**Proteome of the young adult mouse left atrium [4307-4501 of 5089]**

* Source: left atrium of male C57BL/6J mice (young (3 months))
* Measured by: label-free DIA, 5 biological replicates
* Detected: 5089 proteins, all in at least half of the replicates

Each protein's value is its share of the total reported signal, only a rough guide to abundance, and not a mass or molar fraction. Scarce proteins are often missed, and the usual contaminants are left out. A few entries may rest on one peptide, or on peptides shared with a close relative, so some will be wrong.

| gene | accession | name | abundance (ppm) | detected in |
| --- | --- | --- | --- | --- |
| Exosc10 | P56960 | Exosome complex component 10 | 3.3 | 5/5 |
| Tmem94 | Q7TSH8 | Transmembrane protein 94 | 3.3 | 5/5 |
| Myo9b | Q9QY06 | Unconventional myosin-IXb | 3.3 | 3/5 |
| Fdx1 | P46656 | Adrenodoxin, mitochondrial | 3.3 | 4/5 |
| Hp | Q61646 | Haptoglobin | 3.3 | 4/5 |
| Enpp6 | Q8BGN3 | Glycerophosphocholine cholinephosphodiesterase ENPP6 | 3.2 | 5/5 |
| Gtpbp6 | Q3U6U5 | Putative GTP-binding protein 6 | 3.2 | 5/5 |
| Tmcc1 | Q69ZZ6 | Transmembrane and coiled-coil domains protein 1 | 3.2 | 4/5 |
| Cd59a | O55186 | CD59A glycoprotein | 3.2 | 5/5 |
| Aga | Q64191 | N(4)-(beta-N-acetylglucosaminyl)-L-asparaginase | 3.2 | 5/5 |
| Grk5 | Q8VEB1 | G protein-coupled receptor kinase 5 | 3.2 | 5/5 |
| Tmem192 | Q9CXT7 | Transmembrane protein 192 | 3.2 | 5/5 |
| Mia2 | Q91ZV0 | Melanoma inhibitory activity protein 2 | 3.2 | 5/5 |
| Snx24 | Q9CRB0 | Sorting nexin-24 | 3.2 | 5/5 |
| Tor1a | Q9ER39 | Torsin-1A | 3.2 | 5/5 |
| Itga9 | B8JK39 | Integrin alpha-9 | 3.2 | 5/5 |
| Ssh3 | Q8K330 | Protein phosphatase Slingshot homolog 3 | 3.2 | 5/5 |
| Tia1 | P52912 | Cytotoxic granule associated RNA binding protein TIA1 | 3.2 | 5/5 |
| Toe1 | Q9D2E2 | Target of EGR1 protein 1 | 3.2 | 5/5 |
| Zc3h14 | Q8BJ05 | Zinc finger CCCH domain-containing protein 14 | 3.2 | 5/5 |
| Kcnq1 | P97414 | Potassium voltage-gated channel subfamily KQT member 1 | 3.2 | 4/5 |
| Mcf2l | Q64096 | Guanine nucleotide exchange factor DBS | 3.2 | 5/5 |
| Dab2ip | Q3UHC7 | Disabled homolog 2-interacting protein | 3.2 | 5/5 |
| Wdr6 | Q99ME2 | tRNA (34-2'-O)-methyltransferase regulator WDR6 | 3.2 | 4/5 |
| Zhx3 | Q8C0Q2 | Zinc fingers and homeoboxes protein 3 | 3.2 | 5/5 |
| Tom1 | O88746 | Target of Myb1 membrane trafficking protein | 3.2 | 5/5 |
| Snx8 | Q8CFD4 | Sorting nexin-8 | 3.2 | 4/5 |
| Rbm26 | Q6NZN0 | RNA-binding protein 26 | 3.2 | 4/5 |
| Axl | Q00993 | Tyrosine-protein kinase receptor UFO | 3.2 | 3/5 |
| Bccip | Q9CWI3 | BRCA2 and CDKN1A-interacting protein | 3.2 | 5/5 |
| Klhl21 | Q3U410 | Kelch-like protein 21 | 3.2 | 5/5 |
| Mtmr6 | Q8VE11 | Phosphatidylinositol-3,5-bisphosphate 3-phosphatase MTMR6 | 3.2 | 5/5 |
| Vps18 | Q8R307 | Vacuolar protein sorting-associated protein 18 homolog | 3.2 | 5/5 |
| Slc9a1 | Q61165 | Sodium/hydrogen exchanger 1 | 3.1 | 5/5 |
| Bltp2 | Q5SYL3 | Bridge-like lipid transfer protein family member 2 | 3.1 | 5/5 |
| Pik3ca | P42337 | Phosphatidylinositol 4,5-bisphosphate 3-kinase catalytic subunit alpha isoform | 3.1 | 5/5 |
| Apob | E9Q414 | Apolipoprotein B-100 | 3.1 | 5/5 |
| Dgkz | Q80UP3 | Diacylglycerol kinase zeta | 3.1 | 5/5 |
| Fibp | Q9JI19 | Acidic fibroblast growth factor intracellular-binding protein | 3.1 | 5/5 |
| Arhgap10 | Q6Y5D8 | Rho GTPase-activating protein 10 | 3.1 | 5/5 |
| Tcf25 | Q8R3L2 | Ribosome quality control complex subunit TCF25 | 3.1 | 5/5 |
| Dym | Q8CHY3 | Dymeclin | 3.1 | 5/5 |
| Kif16b | B1AVY7 | Kinesin-like protein KIF16B | 3.1 | 5/5 |
| Dclk1 | Q9JLM8 | Serine/threonine-protein kinase DCLK1 | 3.1 | 5/5 |
| Tmed3 | Q78IS1 | Transmembrane emp24 domain-containing protein 3 | 3.1 | 4/5 |
| Atrx | Q61687 | Transcriptional regulator ATRX | 3.1 | 5/5 |
| Wdr11 | Q8K1X1 | WD repeat-containing protein 11 | 3.1 | 4/5 |
| Ptx3 | P48759 | Pentraxin-related protein PTX3 | 3.1 | 3/5 |
| Gigyf1 | Q99MR1 | GRB10-interacting GYF protein 1 | 3.1 | 3/5 |
| Zc3h15 | Q3TIV5 | Zinc finger CCCH domain-containing protein 15 | 3.1 | 5/5 |
| Afg2a | Q3UMC0 | ATPase family gene 2 protein homolog A | 3.1 | 3/5 |
| Apbb1 | Q9QXJ1 | Amyloid beta precursor protein binding family B member 1 | 3.1 | 5/5 |
| Mtus2 | Q3UHD3 | Microtubule-associated tumor suppressor candidate 2 homolog | 3.1 | 5/5 |
| Psap | Q61207 | Prosaposin | 3.1 | 4/5 |
| Stard7 | Q8R1R3 | StAR-related lipid transfer protein 7, mitochondrial | 3.1 | 3/5 |
| Hspa14 | Q99M31 | Heat shock 70 kDa protein 14 | 3.1 | 5/5 |
| Sqstm1 | Q64337 | Sequestosome-1 | 3.1 | 3/5 |
| Bdh2 | Q8JZV9 | Dehydrogenase/reductase SDR family member 6 | 3 | 4/5 |
| Hdac5 | Q9Z2V6 | Histone deacetylase 5 | 3 | 5/5 |
| Iqgap2 | Q3UQ44 | Ras GTPase-activating-like protein IQGAP2 | 3 | 4/5 |
| Sh2b1 | Q91ZM2 | SH2B adapter protein 1 | 3 | 5/5 |
| Fundc1 | Q9DB70 | FUN14 domain-containing protein 1 | 3 | 5/5 |
| Fndc3a | Q8BX90 | Fibronectin type-III domain-containing protein 3A | 3 | 5/5 |
| Zfyve1 | Q810J8 | Zinc finger FYVE domain-containing protein 1 | 3 | 4/5 |
| Rrp1 | P56183 | Ribosomal RNA processing protein 1 homolog A | 3 | 4/5 |
| Slc41a3 | Q921R8 | Solute carrier family 41 member 3 | 3 | 5/5 |
| Ppfibp2 | O35711 | Liprin-beta-2 | 3 | 5/5 |
| Sidt2 | Q8CIF6 | SID1 transmembrane family member 2 | 3 | 3/5 |
| Sfxn5 | Q925N0 | Sideroflexin-5 | 3 | 5/5 |
| Plscr4 | P58196 | Phospholipid scramblase 4 | 3 | 3/5 |
| Dgke | Q9R1C6 | Diacylglycerol kinase epsilon | 3 | 3/5 |
| Txlng | Q8BHN1 | Gamma-taxilin | 3 | 5/5 |
| Sirpa | P97797 | Tyrosine-protein phosphatase non-receptor type substrate 1 | 3 | 5/5 |
| Sephs1 | Q8BH69 | Selenide, water dikinase 1 | 3 | 5/5 |
| Vps4b | P46467 | Vacuolar protein sorting-associated protein 4B | 3 | 4/5 |
| Dmxl1 | Q6PNC0 | DmX-like protein 1 | 3 | 5/5 |
| Urgcp | Q5NCI0 | Up-regulator of cell proliferation | 3 | 5/5 |
| Rps6ka4 | Q9Z2B9 | Ribosomal protein S6 kinase alpha-4 | 3 | 3/5 |
| Stim2 | P83093 | Stromal interaction molecule 2 | 3 | 5/5 |
| Aldh3b1 | Q80VQ0 | Aldehyde dehydrogenase family 3 member B1 | 3 | 5/5 |
| Chlsn | Q9CXL3 | Cholesin | 3 | 4/5 |
| Pml | Q60953 | Protein PML | 3 | 5/5 |
| Gnl3 | Q8CI11 | Guanine nucleotide-binding protein-like 3 | 3 | 4/5 |
| Rbx1 | P62878 | E3 ubiquitin-protein ligase RBX1 | 3 | 3/5 |
| Bysl | O54825 | Bystin | 3 | 5/5 |
| Mboat2 | Q8R3I2 | Membrane-bound glycerophospholipid O-acyltransferase 2 | 3 | 4/5 |
| Tfeb | Q9R210 | Transcription factor EB | 3 | 5/5 |
| Trio | Q0KL02 | Triple functional domain protein | 3 | 5/5 |
| Ralbp1 | Q62172 | RalA-binding protein 1 | 3 | 3/5 |
| Aspscr1 | Q8VBT9 | Tether containing UBX domain for GLUT4 | 3 | 5/5 |
| Chrm2 | Q9ERZ4 | Muscarinic acetylcholine receptor M2 | 2.9 | 3/5 |
| Rab29 | Q91YQ1 | Ras-related protein Rab-7L1 | 2.9 | 4/5 |
| Afap1 | Q80YS6 | Actin filament-associated protein 1 | 2.9 | 4/5 |
| Bmx | P97504 | Cytoplasmic tyrosine-protein kinase BMX | 2.9 | 5/5 |
| Arf2 | Q8BSL7 | ADP-ribosylation factor 2 | 2.9 | 4/5 |
| Srsf9 | Q9D0B0 | Serine/arginine-rich splicing factor 9 | 2.9 | 4/5 |
| Rad50 | P70388 | DNA repair protein RAD50 | 2.9 | 5/5 |
| Ints8 | Q80V86 | Integrator complex subunit 8 | 2.9 | 4/5 |
| Nap1l1 | P28656 | Nucleosome assembly protein 1-like 1 | 2.9 | 5/5 |
| Polg | P54099 | DNA polymerase subunit gamma-1 | 2.9 | 5/5 |
| Cask | O70589 | Peripheral plasma membrane protein CASK | 2.9 | 5/5 |
| Syf2 | Q9D198 | Pre-mRNA-splicing factor SYF2 | 2.9 | 3/5 |
| Nxt2/Nxt1 | Q3UNA4 | NTF2-related export protein 2 | 2.9 | 3/5 |
| Cpm | Q80V42 | Carboxypeptidase M | 2.9 | 5/5 |
| Rbms2 | Q8VC70 | RNA-binding motif, single-stranded-interacting protein 2 | 2.9 | 5/5 |
| Ctnnal1 | O88327 | Alpha-catulin | 2.9 | 5/5 |
| Atp1a3 | Q6PIC6 | Sodium/potassium-transporting ATPase subunit alpha-3 | 2.9 | 5/5 |
| Ddx18 | Q8K363 | ATP-dependent RNA helicase DDX18 | 2.9 | 5/5 |
| Capn5 | O08688 | Calpain-5 | 2.9 | 3/5 |
| Emg1 | O35130 | Ribosomal RNA small subunit methyltransferase NEP1 | 2.9 | 3/5 |
| Nadsyn1 | Q711T7 | Glutamine-dependent NAD(+) synthetase | 2.9 | 5/5 |
| Vps33a | Q9D2N9 | Vacuolar protein sorting-associated protein 33A | 2.9 | 3/5 |
| Rpp30 | O88796 | Ribonuclease P protein subunit p30 | 2.9 | 5/5 |
| Nherf1 | P70441 | Na(+)/H(+) exchange regulatory cofactor NHE-RF1 | 2.9 | 3/5 |
| Epb41l1 | Q9Z2H5 | Band 4.1-like protein 1 | 2.9 | 5/5 |
| Tmub1 | Q9JMG3 | Transmembrane and ubiquitin-like domain-containing protein 1 | 2.9 | 4/5 |
| Ptdss1 | Q99LH2 | Phosphatidylserine synthase 1 | 2.9 | 5/5 |
| Hip1r | Q9JKY5 | Huntingtin-interacting protein 1-related protein | 2.9 | 5/5 |
| Emc9 | Q9DB76 | ER membrane protein complex subunit 9 | 2.9 | 4/5 |
| Pitpnm1 | O35954 | Membrane-associated phosphatidylinositol transfer protein 1 | 2.9 | 5/5 |
| Sap30bp | Q02614 | SAP30-binding protein | 2.9 | 5/5 |
| Ralgapa2 | A3KGS3 | Ral GTPase-activating protein subunit alpha-2 | 2.8 | 5/5 |
| P01636 | P01636 | Ig kappa chain V-V region MOPC 149 | 2.8 | 3/5 |
| Champ1 | Q8K327 | Chromosome alignment-maintaining phosphoprotein 1 | 2.8 | 5/5 |
| Crocc | Q8CJ40 | Rootletin | 2.8 | 5/5 |
| Klhl9 | Q6ZPT1 | Kelch-like protein 9 | 2.8 | 4/5 |
| Shroom3 | Q9QXN0 | Protein Shroom3 | 2.8 | 5/5 |
| Jmy | Q9QXM1 | Junction-mediating and -regulatory protein | 2.8 | 5/5 |
| Bod1l | E9Q6J5 | Biorientation of chromosomes in cell division protein 1-like 1 | 2.8 | 5/5 |
| Fgd4 | Q91ZT5 | FYVE, RhoGEF and PH domain-containing protein 4 | 2.8 | 4/5 |
| Arfrp1 | Q8BXL7 | ADP-ribosylation factor-related protein 1 | 2.8 | 5/5 |
| Cdk17 | Q8K0D0 | Cyclin-dependent kinase 17 | 2.8 | 4/5 |
| C8g | Q8VCG4 | Complement component C8 gamma chain | 2.8 | 3/5 |
| Rnf214 | Q8BFU3 | RING finger protein 214 | 2.8 | 5/5 |
| Cpne2 | P59108 | Copine-2 | 2.8 | 4/5 |
| Bola3 | Q8CEI1 | BolA-like protein 3 | 2.8 | 4/5 |
| Ppp6r3 | Q922D4 | Serine/threonine-protein phosphatase 6 regulatory subunit 3 | 2.8 | 5/5 |
| Col8a1 | Q00780 | Collagen alpha-1(VIII) chain | 2.8 | 5/5 |
| Pex7 | P97865 | Peroxisomal targeting signal 2 receptor | 2.8 | 3/5 |
| Mthfd2l | D3YZG8 | Bifunctional methylenetetrahydrofolate dehydrogenase/cyclohydrolase 2, mitochondrial | 2.8 | 5/5 |
| Prmt9 | Q3U3W5 | Protein arginine N-methyltransferase 9 | 2.8 | 4/5 |
| Trmt1 | Q3TX08 | tRNA (guanine(26)-N(2))-dimethyltransferase | 2.8 | 5/5 |
| Grn | P28798 | Progranulin | 2.8 | 4/5 |
| Thbs3 | Q05895 | Thrombospondin-3 | 2.8 | 3/5 |
| Dmxl2 | Q8BPN8 | DmX-like protein 2 | 2.8 | 5/5 |
| Sipa1l2 | Q80TE4 | Signal-induced proliferation-associated 1-like protein 2 | 2.8 | 5/5 |
| Cdk2 | P97377 | Cyclin-dependent kinase 2 | 2.8 | 4/5 |
| Serpina1e | Q00898 | Alpha-1-antitrypsin 1-5 | 2.7 | 4/5 |
| Nck2 | O55033 | Cytoplasmic protein NCK2 | 2.7 | 5/5 |
| Tubgcp3 | P58854 | Gamma-tubulin complex component 3 | 2.7 | 5/5 |
| Nostrin | Q6WKZ7 | Nostrin | 2.7 | 4/5 |
| Gab1 | Q9QYY0 | GRB2-associated-binding protein 1 | 2.7 | 5/5 |
| Pip5k1a | P70182 | Phosphatidylinositol 4-phosphate 5-kinase type-1 alpha | 2.7 | 4/5 |
| Fstl1 | Q62356 | Follistatin-related protein 1 | 2.7 | 4/5 |
| Jcad | Q5DTX6 | Junctional cadherin 5-associated protein | 2.7 | 5/5 |
| Gmeb2 | P58929 | Glucocorticoid modulatory element-binding protein 2 | 2.7 | 3/5 |
| Yipf5 | Q9EQQ2 | Protein YIPF5 | 2.7 | 3/5 |
| Tbc1d2b | Q3U0J8 | TBC1 domain family member 2B | 2.7 | 5/5 |
| Ptdss2 | Q9Z1X2 | Phosphatidylserine synthase 2 | 2.7 | 4/5 |
| Cmtm6 | Q9CZ69 | CKLF-like MARVEL transmembrane domain-containing protein 6 | 2.7 | 4/5 |
| Snupn | Q80W37 | Snurportin-1 | 2.7 | 5/5 |
| Lgals9 | O08573 | Galectin-9 | 2.7 | 5/5 |
| F9 | P16294 | Coagulation factor IX | 2.7 | 5/5 |
| Pyurf | Q9D1C3 | Protein preY, mitochondrial | 2.7 | 4/5 |
| Tssc4 | Q9JHE7 | U5 small nuclear ribonucleoprotein TSSC4 | 2.7 | 4/5 |
| Mtrf1l | Q8BJU9 | Peptide chain release factor 1-like, mitochondrial | 2.7 | 4/5 |
| Rbpj | P31266 | Recombining binding protein suppressor of hairless | 2.7 | 5/5 |
| Dpagt1 | P42867 | UDP-N-acetylglucosamine--dolichyl-phosphate N-acetylglucosaminephosphotransferase | 2.7 | 5/5 |
| Ptges3l | Q9D9A7 | Putative protein PTGES3L | 2.7 | 4/5 |
| R3hdm2 | Q80TM6 | R3H domain-containing protein 2 | 2.7 | 5/5 |
| Crp | P14847 | C-reactive protein | 2.7 | 3/5 |
| Rapgef2 | Q8CHG7 | Rap guanine nucleotide exchange factor 2 | 2.7 | 5/5 |
| Map3k4 | O08648 | Mitogen-activated protein kinase kinase kinase 4 | 2.7 | 5/5 |
| Ptprg | Q05909 | Receptor-type tyrosine-protein phosphatase gamma | 2.7 | 5/5 |
| Mast4 | Q811L6 | Microtubule-associated serine/threonine-protein kinase 4 | 2.6 | 5/5 |
| P03976 | P03976 | Ig kappa chain V-II region 17S29.1 | 2.6 | 4/5 |
| Rab32 | Q9CZE3 | Ras-related protein Rab-32 | 2.6 | 4/5 |
| Q80X32 | Q80X32 | UPF0461 protein C5orf24 homolog | 2.6 | 3/5 |
| Ppm1j | Q149T7 | Protein phosphatase 1J | 2.6 | 5/5 |
| Chchd4 | Q8VEA4 | Mitochondrial intermembrane space import and assembly protein 40 | 2.6 | 4/5 |
| Cherp | Q8CGZ0 | Calcium homeostasis endoplasmic reticulum protein | 2.6 | 3/5 |
| Dennd5b | A2RSQ0 | DENN domain-containing protein 5B | 2.6 | 4/5 |
| Cttnbp2 | B9EJA2 | Cortactin-binding protein 2 | 2.6 | 3/5 |
| Xab2 | Q9DCD2 | Pre-mRNA-splicing factor SYF1 | 2.6 | 5/5 |
| Kcmf1 | Q80UY2 | E3 ubiquitin-protein ligase KCMF1 | 2.6 | 5/5 |
| Mre11 | Q61216 | Double-strand break repair protein MRE11 | 2.6 | 5/5 |
| Ubqln2 | Q9QZM0 | Ubiquilin-2 | 2.6 | 5/5 |
| Q8R3Y5 | Q8R3Y5 | Uncharacterized protein C19orf47 homolog | 2.6 | 4/5 |
| Abca8b | Q8K440 | ABC-type organic anion transporter ABCA8B | 2.6 | 5/5 |
| Fbxo45 | Q8K3B1 | F-box/SPRY domain-containing protein 1 | 2.6 | 5/5 |
| Pdss2 | Q33DR3 | All trans-polyprenyl-diphosphate synthase PDSS2 | 2.6 | 5/5 |
| Acat2 | Q8CAY6 | Acetyl-CoA acetyltransferase, cytosolic | 2.6 | 4/5 |
| Tigar | Q8BZA9 | Fructose-2,6-bisphosphatase TIGAR | 2.6 | 5/5 |
| Trmt11 | Q9CWH5 | tRNA (guanine(10)-N(2))-methyltransferase TRMT11 | 2.6 | 4/5 |
| Osbpl3 | Q9DBS9 | Oxysterol-binding protein-related protein 3 | 2.6 | 5/5 |